## Proteins in small extracellular vesicles released by small-intestine explants from high-fat-fed mice (1 to 300 of 901)

Mice were fed a high-fat diet, a model of diet-induced prediabetes. Their small intestine was removed, washed and cultured overnight in medium containing fetal bovine serum depleted of vesicles. Small extracellular vesicles were then isolated from the conditioned medium by differential centrifugation, ultracentrifugation and a sucrose cushion. The question behind the study is whether the gut passes signals about metabolic state to other tissues through such vesicles.

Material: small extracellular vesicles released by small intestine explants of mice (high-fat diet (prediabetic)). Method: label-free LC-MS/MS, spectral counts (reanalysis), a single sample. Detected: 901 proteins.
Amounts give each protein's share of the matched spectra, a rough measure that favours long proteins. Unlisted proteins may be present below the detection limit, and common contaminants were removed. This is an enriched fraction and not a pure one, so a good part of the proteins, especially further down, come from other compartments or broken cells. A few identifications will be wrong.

1. Fasn, Fatty acid synthase [P19096]: 0.78%
2. Hspa8, Heat shock cognate 71 kDa protein [P63017]: 0.69%
3. Fth1, Ferritin heavy chain [P09528]: 0.66%
4. Actb, Actin, cytoplasmic 1 [P60710]: 0.57%
5. Flna, Filamin-A [Q8BTM8]: 0.56%
6. H4c1, Histone H4 [P62806]: 0.55%
7. Mdh2, Malate dehydrogenase, mitochondrial [P08249]: 0.54%
8. Eef2, Elongation factor 2 [P58252]: 0.5%
9. Hsp90ab1, Heat shock protein HSP 90-beta [P11499]: 0.47%
10. Sis, Sucrase-isomaltase, intestinal [F8VQM5]: 0.46%
11. Pkm, Pyruvate kinase PKM [P52480]: 0.45%
12. Acadl, Long-chain specific acyl-CoA dehydrogenase, mitochondrial [P51174]: 0.42%
13. Vcp, Transitional endoplasmic reticulum ATPase [Q01853]: 0.42%
14. Acaa2, 3-ketoacyl-CoA thiolase, mitochondrial [Q8BWT1]: 0.4%
15. Tln1, Talin-1 [P26039]: 0.38%
16. Cps1, Carbamoyl-phosphate synthase [ammonia], mitochondrial [Q8C196]: 0.38%
17. Ahcy, Adenosylhomocysteinase [P50247]: 0.36%
18. Aco2, Aconitate hydratase, mitochondrial [Q99KI0]: 0.36%
19. Cltc, Clathrin heavy chain 1 [Q68FD5]: 0.36%
20. Mylk, Myosin light chain kinase, smooth muscle [Q6PDN3]: 0.35%
21. Npepps, Puromycin-sensitive aminopeptidase [Q11011]: 0.35%
22. Tkt, Transketolase [P40142]: 0.35%
23. Gpi, Glucose-6-phosphate isomerase [P06745]: 0.35%
24. Gdi2, Rab GDP dissociation inhibitor beta [Q61598]: 0.34%
25. Myh11, Myosin-11 [O08638]: 0.34%
26. Eno1, Alpha-enolase [P17182]: 0.34%
27. Lap3, Cytosol aminopeptidase [Q9CPY7]: 0.34%
28. Pgk1, Phosphoglycerate kinase 1 [P09411]: 0.33%
29. Mttp, Microsomal triglyceride transfer protein large subunit [O08601]: 0.33%
30. Hspa5, Endoplasmic reticulum chaperone BiP [P20029]: 0.33%
31. Aldoa, Fructose-bisphosphate aldolase A [P05064]: 0.32%
32. Aldob, Fructose-bisphosphate aldolase B [Q91Y97]: 0.32%
33. Ide, Insulin-degrading enzyme [Q9JHR7]: 0.32%
34. H2bc4, Histone H2B type 1-C/E/G [Q6ZWY9]: 0.32%
35. Tpi1, Triosephosphate isomerase [P17751]: 0.32%
36. Tars1, Threonine--tRNA ligase 1, cytoplasmic [Q9D0R2]: 0.32%
37. Prep, Prolyl endopeptidase [Q9QUR6]: 0.32%
38. Ckmt1, Creatine kinase U-type, mitochondrial [P30275]: 0.31%
39. Atp5f1b, ATP synthase F(1) complex catalytic subunit beta, mitochondrial [P56480]: 0.3%
40. Ppia, Peptidyl-prolyl cis-trans isomerase A [P17742]: 0.3%
41. Clca1, Calcium-activated chloride channel regulator 1 [Q9D7Z6]: 0.3%
42. Tpp2, Tripeptidyl-peptidase 2 [Q64514]: 0.3%
43. Pgd, 6-phosphogluconate dehydrogenase, decarboxylating [Q9DCD0]: 0.29%
44. Col6a3, Collagen alpha-3(VI) chain [E9PWQ3]: 0.29%
45. Vil1, Villin-1 [Q62468]: 0.29%
46. Cndp2, Cytosolic non-specific dipeptidase [Q9D1A2]: 0.26%
47. Cluh, Clustered mitochondria protein homolog [Q5SW19]: 0.26%
48. Aldh1b1, Aldehyde dehydrogenase X, mitochondrial [Q9CZS1]: 0.26%
49. Vcl, Vinculin [Q64727]: 0.26%
50. Aldh1a1, Aldehyde dehydrogenase 1A1 [P24549]: 0.26%
51. Aco1, Cytoplasmic aconitate hydratase [P28271]: 0.26%
52. Ckb, Creatine kinase B-type [Q04447]: 0.26%
53. Pgm1, Phosphoglucomutase-1 [Q9D0F9]: 0.26%
54. Tuba1b, Tubulin alpha-1B chain [P05213]: 0.25%
55. Tubb4b, Tubulin beta-4B chain [P68372]: 0.25%
56. Gsto1, Glutathione S-transferase omega-1 [O09131]: 0.25%
57. Atic, Bifunctional purine biosynthesis protein ATIC [Q9CWJ9]: 0.25%
58. Actn1, Alpha-actinin-1 [Q7TPR4]: 0.25%
59. Eef1g, Elongation factor 1-gamma [Q9D8N0]: 0.24%
60. Vars1, Valine--tRNA ligase [Q9Z1Q9]: 0.24%
61. Acly, ATP-citrate synthase [Q91V92]: 0.24%
62. Pygb, Glycogen phosphorylase, brain form [Q8CI94]: 0.24%
63. Hsp90aa1, Heat shock protein HSP 90-alpha [P07901]: 0.24%
64. Eif4a1, Eukaryotic initiation factor 4A-I [P60843]: 0.24%
65. Pdia4, Protein disulfide-isomerase A4 [P08003]: 0.24%
66. Pls1, Plastin-1 [Q3V0K9]: 0.24%
67. Me2, NAD-dependent malic enzyme, mitochondrial [Q99KE1]: 0.24%
68. Lct, Lactase/phlorizin hydrolase [F8VPT3]: 0.24%
69. Acox1, Peroxisomal acyl-coenzyme A oxidase 1 [Q9R0H0]: 0.23%
70. Psmb3, Proteasome subunit beta type-3 [Q9R1P1]: 0.23%
71. Adh1, Alcohol dehydrogenase 1 [P00329]: 0.23%
72. Gstm2, Glutathione S-transferase Mu 2 [P15626]: 0.23%
73. Itih2, Inter-alpha-trypsin inhibitor heavy chain H2 [Q61703]: 0.22%
74. Gstp1, Glutathione S-transferase P 1 [P19157]: 0.22%
75. Cat, Catalase [P24270]: 0.22%
76. Idh1, Isocitrate dehydrogenase [NADP] cytoplasmic [O88844]: 0.22%
77. Uba1, Ubiquitin-like modifier-activating enzyme 1 [Q02053]: 0.22%
78. G6pdx, Glucose-6-phosphate 1-dehydrogenase X [Q00612]: 0.22%
79. Mug1, Murinoglobulin-1 [P28665]: 0.22%
80. Amy2a5, Pancreatic alpha-amylase 2a5 [P00688]: 0.22%
81. Ywhaq, 14-3-3 protein theta [P68254]: 0.22%
82. Cand1, Cullin-associated NEDD8-dissociated protein 1 [Q6ZQ38]: 0.22%
83. Dpysl2, Dihydropyrimidinase-related protein 2 [O08553]: 0.21%
84. Bpnt1, 3'(2'),5'-bisphosphate nucleotidase 1 [Q9Z0S1]: 0.21%
85. Wdr1, WD repeat-containing protein 1 [O88342]: 0.21%
86. Msn, Moesin [P26041]: 0.21%
87. Plec, Plectin [Q9QXS1]: 0.21%
88. Ganab, Neutral alpha-glucosidase AB [Q8BHN3]: 0.21%
89. Shmt1, Serine hydroxymethyltransferase, cytosolic [P50431]: 0.21%
90. Cap1, Adenylyl cyclase-associated protein 1 [P40124]: 0.21%
91. Jup, Junction plakoglobin [Q02257]: 0.21%
92. Ftl1, Ferritin light chain 1 [P29391]: 0.2%
93. Eef1a1, Elongation factor 1-alpha 1 [P10126]: 0.2%
94. Fn1, Fibronectin [P11276]: 0.2%
95. Muc2, Mucin-2 [Q80Z19]: 0.2%
96. Psma3, Proteasome subunit alpha type-3 [O70435]: 0.2%
97. Prdx1, Peroxiredoxin-1 [P35700]: 0.2%
98. P4hb, Protein disulfide-isomerase [P09103]: 0.2%
99. Oat, Ornithine aminotransferase, mitochondrial [P29758]: 0.2%
100. Etfa, Electron transfer flavoprotein subunit alpha, mitochondrial [Q99LC5]: 0.2%
101. Sptbn1, Spectrin beta chain, non-erythrocytic 1 [Q62261]: 0.2%
102. Fermt2, Fermitin family homolog 2 [Q8CIB5]: 0.2%
103. Xdh, Xanthine dehydrogenase/oxidase [Q00519]: 0.2%
104. Psmb2, Proteasome subunit beta type-2 [Q9R1P3]: 0.2%
105. Ppa1, Inorganic pyrophosphatase [Q9D819]: 0.2%
106. Acat1, Acetyl-CoA acetyltransferase, mitochondrial [Q8QZT1]: 0.19%
107. Spr, Sepiapterin reductase [Q64105]: 0.19%
108. Actr2, Actin-related protein 2 [P61161]: 0.19%
109. Psma6, Proteasome subunit alpha type-6 [Q9QUM9]: 0.19%
110. Hspd1, 60 kDa heat shock protein, mitochondrial [P63038]: 0.19%
111. Ogdh, 2-oxoglutarate dehydrogenase complex component E1 [Q60597]: 0.19%
112. Ap2b1, AP-2 complex subunit beta [Q9DBG3]: 0.19%
113. Anxa6, Annexin A6 [P14824]: 0.19%
114. Taldo1, Transaldolase [Q93092]: 0.19%
115. Dnpep, Aspartyl aminopeptidase [Q9Z2W0]: 0.19%
116. Lrp1, Prolow-density lipoprotein receptor-related protein 1 [Q91ZX7]: 0.19%
117. Gmds, GDP-mannose 4,6 dehydratase [Q8K0C9]: 0.19%
118. Etfb, Electron transfer flavoprotein subunit beta [Q9DCW4]: 0.19%
119. Thbs1, Thrombospondin-1 [P35441]: 0.19%
120. Fbp2, Fructose-1,6-bisphosphatase isozyme 2 [P70695]: 0.19%
121. Aldh1l1, Cytosolic 10-formyltetrahydrofolate dehydrogenase [Q8R0Y6]: 0.19%
122. Apoa4, Apolipoprotein A-IV [P06728]: 0.19%
123. Asns, Asparagine synthetase [glutamine-hydrolyzing] [Q61024]: 0.19%
124. Tgfbi, Transforming growth factor-beta-induced protein ig-h3 [P82198]: 0.19%
125. Idh2, Isocitrate dehydrogenase [NADP], mitochondrial [P54071]: 0.19%
126. Pgm2, Phosphopentomutase [Q7TSV4]: 0.19%
127. Mvp, Major vault protein [Q9EQK5]: 0.19%
128. Fbn1, Fibrillin-1 [Q61554]: 0.19%
129. Psma1, Proteasome subunit alpha type-1 [Q9R1P4]: 0.18%
130. Cela2a, Chymotrypsin-like elastase family member 2A [P05208]: 0.18%
131. Psmb1, Proteasome subunit beta type-1 [O09061]: 0.18%
132. Ap2a1, AP-2 complex subunit alpha-1 [P17426]: 0.18%
133. Arg2, Arginase-2, mitochondrial [O08691]: 0.18%
134. Aldh9a1, 4-trimethylaminobutyraldehyde dehydrogenase [Q9JLJ2]: 0.18%
135. Psmb5, Proteasome subunit beta type-5 [O55234]: 0.18%
136. Glud1, Glutamate dehydrogenase 1, mitochondrial [P26443]: 0.18%
137. Gapdh, Glyceraldehyde-3-phosphate dehydrogenase [P16858]: 0.18%
138. Pdia2, Protein disulfide-isomerase A2 [D3Z6P0]: 0.18%
139. Asl, Argininosuccinate lyase [Q91YI0]: 0.18%
140. Rack1, Small ribosomal subunit protein RACK1 [P68040]: 0.18%
141. Copa, Coatomer subunit alpha [Q8CIE6]: 0.18%
142. Hsp90b1, Endoplasmin [P08113]: 0.18%
143. Anpep, Aminopeptidase N [P97449]: 0.18%
144. Pgm5, Phosphoglucomutase-like protein 5 [Q8BZF8]: 0.18%
145. Plcb3, 1-phosphatidylinositol 4,5-bisphosphate phosphodiesterase beta-3 [P51432]: 0.18%
146. Coro1c, Coronin-1C [Q9WUM4]: 0.18%
147. Strap, Serine-threonine kinase receptor-associated protein [Q9Z1Z2]: 0.18%
148. Xpnpep1, Xaa-Pro aminopeptidase 1 [Q6P1B1]: 0.18%
149. Serpinb1a, Leukocyte elastase inhibitor A [Q9D154]: 0.18%
150. Akr1a1, Aldo-keto reductase family 1 member A1 [Q9JII6]: 0.18%
151. Gstm1, Glutathione S-transferase Mu 1 [P10649]: 0.18%
152. Sdha, Succinate dehydrogenase [ubiquinone] flavoprotein subunit, mitochondrial [Q8K2B3]: 0.18%
153. Rsu1, Ras suppressor protein 1 [Q01730]: 0.17%
154. Fbp1, Fructose-1,6-bisphosphatase 1 [Q9QXD6]: 0.17%
155. Dmbt1, Scavenger receptor cysteine-rich domain-containing protein DMBT1 [Q60997]: 0.17%
156. Hspa4, Heat shock 70 kDa protein 4 [Q61316]: 0.17%
157. Ppp2r1a, Serine/threonine-protein phosphatase 2A 65 kDa regulatory subunit A alpha isoform [Q76MZ3]: 0.17%
158. Plaa, Phospholipase A-2-activating protein [P27612]: 0.17%
159. Dstn, Destrin [Q9R0P5]: 0.17%
160. Rnpep, Aminopeptidase B [Q8VCT3]: 0.17%
161. Ppib, Peptidyl-prolyl cis-trans isomerase B [P24369]: 0.17%
162. Pa2g4, Proliferation-associated protein 2G4 [P50580]: 0.17%
163. Papss2, Bifunctional 3'-phosphoadenosine 5'-phosphosulfate synthase 2 [O88428]: 0.17%
164. Snd1, Staphylococcal nuclease domain-containing protein 1 [Q78PY7]: 0.17%
165. Ipo5, Importin-5 [Q8BKC5]: 0.17%
166. Sec31a, Protein transport protein Sec31A [Q3UPL0]: 0.17%
167. Ppp1cb, Serine/threonine-protein phosphatase PP1-beta catalytic subunit [P62141]: 0.17%
168. Cs, Citrate synthase, mitochondrial [Q9CZU6]: 0.17%
169. Acta2, Actin, aortic smooth muscle [P62737]: 0.17%
170. Ahcyl2, Putative adenosylhomocysteinase 3 [Q68FL4]: 0.17%
171. Esd, S-formylglutathione hydrolase [Q9R0P3]: 0.17%
172. Pfn1, Profilin-1 [P62962]: 0.17%
173. Acadm, Medium-chain specific acyl-CoA dehydrogenase, mitochondrial [P45952]: 0.17%
174. Eprs1, Bifunctional glutamate/proline--tRNA ligase [Q8CGC7]: 0.17%
175. Lta4h, Leukotriene A-4 hydrolase [P24527]: 0.15%
176. Aldh2, Aldehyde dehydrogenase, mitochondrial [P47738]: 0.15%
177. Ldha, L-lactate dehydrogenase A chain [P06151]: 0.15%
178. Akr1c13, Aldo-keto reductase family 1 member C13 [Q8VC28]: 0.15%
179. Dhrs11, Dehydrogenase/reductase SDR family member 11 [Q3U0B3]: 0.15%
180. Hba, Hemoglobin subunit alpha [P01942]: 0.15%
181. Tagln, Transgelin [P37804]: 0.15%
182. Pklr, Pyruvate kinase PKLR [P53657]: 0.15%
183. Akp3, Alkaline phosphatase [F8VQM0]: 0.15%
184. Des, Desmin [P31001]: 0.15%
185. Cct8, T-complex protein 1 subunit theta [P42932]: 0.15%
186. Pafah1b1, Platelet-activating factor acetylhydrolase IB subunit beta [P63005]: 0.15%
187. Cela1, Chymotrypsin-like elastase family member 1 [Q91X79]: 0.14%
188. Psmb8, Proteasome subunit beta type-8 [P28063]: 0.14%
189. Gstt1, Glutathione S-transferase theta-1 [Q64471]: 0.14%
190. Psma7, Proteasome subunit alpha type-7 [Q9Z2U0]: 0.14%
191. Ran, GTP-binding nuclear protein Ran [P62827]: 0.14%
192. Arpc2, Actin-related protein 2/3 complex subunit 2 [Q9CVB6]: 0.14%
193. Rpl10a, Large ribosomal subunit protein uL1 [P53026]: 0.14%
194. Serpina1a, Alpha-1-antitrypsin 1-1 [P07758]: 0.14%
195. Rpl12, Large ribosomal subunit protein uL11 [P35979]: 0.14%
196. Me1, NADP-dependent malic enzyme [P06801]: 0.14%
197. Sec24d, SEC24 homolog D, COPII coat complex component [Q6NXL1]: 0.14%
198. Hspg2, Basement membrane-specific heparan sulfate proteoglycan core protein [Q05793]: 0.14%
199. Psma4, Proteasome subunit alpha type-4 [Q9R1P0]: 0.14%
200. Mapk3, Mitogen-activated protein kinase 3 [Q63844]: 0.14%
201. Enpep, Glutamyl aminopeptidase [P16406]: 0.14%
202. Cpa1, Carboxypeptidase A1 [Q7TPZ8]: 0.14%
203. Anxa5, Annexin A5 [P48036]: 0.14%
204. Acadvl, Very long-chain specific acyl-CoA dehydrogenase, mitochondrial [P50544]: 0.13%
205. Prmt1, Protein arginine N-methyltransferase 1 [Q9JIF0]: 0.13%
206. Por, NADPH--cytochrome P450 reductase [P37040]: 0.13%
207. Prdx6, Peroxiredoxin-6 [O08709]: 0.13%
208. Gpd1, Glycerol-3-phosphate dehydrogenase [NAD(+)], cytoplasmic [P13707]: 0.13%
209. Scin, Scinderin [Q60604]: 0.13%
210. Hsph1, Heat shock protein 105 kDa [Q61699]: 0.13%
211. Psmb4, Proteasome subunit beta type-4 [P99026]: 0.13%
212. Kpnb1, Importin subunit beta-1 [P70168]: 0.13%
213. Kars1, Lysine--tRNA ligase [Q99MN1]: 0.13%
214. Lgals4, Galectin-4 [Q8K419]: 0.13%
215. Flnb, Filamin-B [Q80X90]: 0.13%
216. Aldh1a3, Retinaldehyde dehydrogenase 3 [Q9JHW9]: 0.13%
217. C5, Complement C5 [P06684]: 0.13%
218. Akr1b1, Aldo-keto reductase family 1 member B1 [P45376]: 0.13%
219. Ighm, Immunoglobulin heavy constant mu [P01872]: 0.13%
220. Sdhb, Succinate dehydrogenase [ubiquinone] iron-sulfur subunit, mitochondrial [Q9CQA3]: 0.13%
221. Adk, Adenosine kinase [P55264]: 0.13%
222. Ppp2cb, Serine/threonine-protein phosphatase 2A catalytic subunit beta isoform [P62715]: 0.13%
223. Cars1, Cysteine--tRNA ligase, cytoplasmic [Q9ER72]: 0.13%
224. Rars1, Arginine--tRNA ligase, cytoplasmic [Q9D0I9]: 0.13%
225. Ap2a2, AP-2 complex subunit alpha-2 [P17427]: 0.12%
226. Cpb1, Carboxypeptidase B [B2RS76]: 0.12%
227. Rab1a, Ras-related protein Rab-1A [P62821]: 0.12%
228. Mep1b, Meprin A subunit beta [Q61847]: 0.12%
229. Gpx1, Glutathione peroxidase 1 [P11352]: 0.12%
230. Cel, Bile salt-activated lipase [Q64285]: 0.12%
231. Pdia3, Protein disulfide-isomerase A3 [P27773]: 0.12%
232. Nid1, Nidogen-1 [P10493]: 0.12%
233. Apoa1, Apolipoprotein A-I [Q00623]: 0.12%
234. Aldh16a1, Aldehyde dehydrogenase family 16 member A1 [Q571I9]: 0.12%
235. Ndufs1, NADH-ubiquinone oxidoreductase 75 kDa subunit, mitochondrial [Q91VD9]: 0.12%
236. Dars1, Aspartate--tRNA ligase, cytoplasmic [Q922B2]: 0.12%
237. Upf1, Regulator of nonsense transcripts 1 [Q9EPU0]: 0.12%
238. Hadh, Hydroxyacyl-coenzyme A dehydrogenase, mitochondrial [Q61425]: 0.12%
239. Gda, Guanine deaminase [Q9R111]: 0.12%
240. Copb2, Coatomer subunit beta' [O55029]: 0.12%
241. Dsp, Desmoplakin [E9Q557]: 0.12%
242. Ttc38, Tetratricopeptide repeat protein 38 [A3KMP2]: 0.12%
243. Pdcd6ip, Programmed cell death 6-interacting protein [Q9WU78]: 0.12%
244. Ugdh, UDP-glucose 6-dehydrogenase [O70475]: 0.12%
245. Yars1, Tyrosine--tRNA ligase, cytoplasmic [Q91WQ3]: 0.12%
246. Hspa9, Stress-70 protein, mitochondrial [P38647]: 0.12%
247. Phgdh, D-3-phosphoglycerate dehydrogenase [Q61753]: 0.11%
248. Gmppb, Mannose-1-phosphate guanylyltransferase catalytic subunit beta [Q8BTZ7]: 0.11%
249. Apeh, Acylamino-acid-releasing enzyme [Q8R146]: 0.11%
250. Fgg, Fibrinogen gamma chain [Q8VCM7]: 0.11%
251. Ces2c, Acylcarnitine hydrolase [Q91WG0]: 0.11%
252. Atp5f1a, ATP synthase F(1) complex subunit alpha, mitochondrial [Q03265]: 0.11%
253. Eif4a3, Eukaryotic initiation factor 4A-III [Q91VC3]: 0.11%
254. Twf1, Twinfilin-1 [Q91YR1]: 0.11%
255. Lgals2, Galectin-2 [Q9CQW5]: 0.11%
256. Sec23b, Protein transport protein Sec23B [Q9D662]: 0.11%
257. Ctrl, Chymopasin [Q9ER05]: 0.11%
258. Ddx39b, Spliceosome RNA helicase Ddx39b [Q9Z1N5]: 0.11%
259. Rab14, Ras-related protein Rab-14 [Q91V41]: 0.11%
260. Serpina3k, Serine protease inhibitor A3K [P07759]: 0.11%
261. Lamc1, Laminin subunit gamma-1 [P02468]: 0.11%
262. Igha, Immunoglobulin heavy constant alpha [A0A0A6YXW6]: 0.11%
263. Mdh1, Malate dehydrogenase, cytoplasmic [P14152]: 0.11%
264. Samhd1, Deoxynucleoside triphosphate triphosphohydrolase SAMHD1 [Q60710]: 0.11%
265. Selenbp1, Methanethiol oxidase [P17563]: 0.11%
266. Aars1, Alanine--tRNA ligase, cytoplasmic [Q8BGQ7]: 0.11%
267. Cmbl, Carboxymethylenebutenolidase homolog [Q8R1G2]: 0.11%
268. Actr3, Actin-related protein 3 [Q99JY9]: 0.11%
269. Pfkp, ATP-dependent 6-phosphofructokinase, platelet type [Q9WUA3]: 0.11%
270. Shmt2, Serine hydroxymethyltransferase, mitochondrial [Q9CZN7]: 0.11%
271. Arcn1, Coatomer subunit delta [Q5XJY5]: 0.11%
272. Pepd, Xaa-Pro dipeptidase [Q11136]: 0.11%
273. Rab7a, Ras-related protein Rab-7a [P51150]: 0.11%
274. Fkbp4, Peptidyl-prolyl cis-trans isomerase FKBP4 [P30416]: 0.11%
275. Capn2, Calpain-2 catalytic subunit [O08529]: 0.11%
276. Capzb, F-actin-capping protein subunit beta [P47757]: 0.11%
277. Adss2, Adenylosuccinate synthetase isozyme 2 [P46664]: 0.11%
278. Ckm, Creatine kinase M-type [P07310]: 0.11%
279. Aldh1a7, Aldehyde dehydrogenase, cytosolic 1 [O35945]: 0.11%
280. Ephx2, Bifunctional epoxide hydrolase 2 [P34914]: 0.11%
281. Dpp3, Dipeptidyl peptidase 3 [Q99KK7]: 0.11%
282. Pcca, Propionyl-CoA carboxylase alpha chain, mitochondrial [Q91ZA3]: 0.11%
283. Dpyd, Dihydropyrimidine dehydrogenase [NADP(+)] [Q8CHR6]: 0.11%
284. Nrdc, Nardilysin [Q8BHG1]: 0.11%
285. Gk, Glycerol kinase [Q64516]: 0.11%
286. Psmd5, 26S proteasome non-ATPase regulatory subunit 5 [Q8BJY1]: 0.11%
287. Glo1, Lactoylglutathione lyase [Q9CPU0]: 0.099%
288. Tagln2, Transgelin-2 [Q9WVA4]: 0.099%
289. Pgls, 6-phosphogluconolactonase [Q9CQ60]: 0.099%
290. G3bp1, Ras GTPase-activating protein-binding protein 1 [P97855]: 0.099%
291. Cth, Cystathionine gamma-lyase [Q8VCN5]: 0.099%
292. Sord, Sorbitol dehydrogenase [Q64442]: 0.099%
293. Psmb7, Proteasome subunit beta type-7 [P70195]: 0.099%
294. Rnh1, Ribonuclease inhibitor [Q91VI7]: 0.099%
295. Ilk, Scaffold protein ILK [O55222]: 0.099%
296. Akr1b10, aldose reductase [Q8BIV6]: 0.099%
297. As3mt, Arsenite methyltransferase [Q91WU5]: 0.099%
298. Pbld2, Phenazine biosynthesis-like domain-containing protein 2 [Q9CXN7]: 0.099%
299. Pmpcb, Mitochondrial-processing peptidase subunit beta [Q9CXT8]: 0.099%
300. Dync1h1, Cytoplasmic dynein 1 heavy chain 1 [Q9JHU4]: 0.099%

Enterocyte proteins such as sucrase-isomaltase, microsomal triglyceride transfer protein and villin appear alongside the goblet-cell protein Clca1 and the smooth-muscle proteins myosin-11 and myosin light chain kinase, reflecting the several tissue layers of the explant. Many abundant entries are cytoplasmic or mitochondrial enzymes, including fatty acid synthase, malate dehydrogenase and β-oxidation enzymes, along with histones, so the preparation likely also carries material from damaged cells. Values are each protein's share of the sample's total spectral counts, not absolute amounts.